**TG 16:1_40:7**

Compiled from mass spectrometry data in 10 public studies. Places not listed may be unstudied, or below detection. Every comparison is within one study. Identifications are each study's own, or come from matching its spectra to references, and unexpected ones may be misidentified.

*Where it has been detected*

• blood plasma (Homo sapiens) | 3 studies
• liver (Mus musculus) | 2 studies
• umbilical cord blood plasma (Homo sapiens) | 1 study
• A549 cells (Homo sapiens) | 1 study
• liver tumor (Mus musculus) | 1 study
• white adipose tissue (Myotis lucifugus) | 1 study

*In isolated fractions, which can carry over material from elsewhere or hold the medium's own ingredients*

• SH-SY5Y cells, endolysosomes (Homo sapiens) | 1 study

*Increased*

• bone marrow-derived macrophages from male C57BL/6J mice; TLR2 ligand (48 h) vs no ligand, both preloaded with acetylated LDL: 1.9× (n=4)
• bone marrow-derived macrophages from male C57BL/6J mice; TLR3 ligand (48 h) vs no ligand, both preloaded with acetylated LDL: 4.9× (n=4)
• bone marrow-derived macrophages from male C57BL/6J mice; TLR4 ligand (48 h) vs no ligand, both preloaded with acetylated LDL: 12× (n=4)
• bone marrow-derived macrophages from male C57BL/6J mice; TLR7 ligand (48 h) vs no ligand, both preloaded with acetylated LDL: 10× (n=4)
• bone marrow-derived macrophages from male C57BL/6J mice; TLR9 ligand (48 h) vs no ligand, both preloaded with acetylated LDL: 2× (n=4)
• liver of adult male C57BL/6N mice; high fat diet vs control diet, both PBS injected: 8.9× (n=4)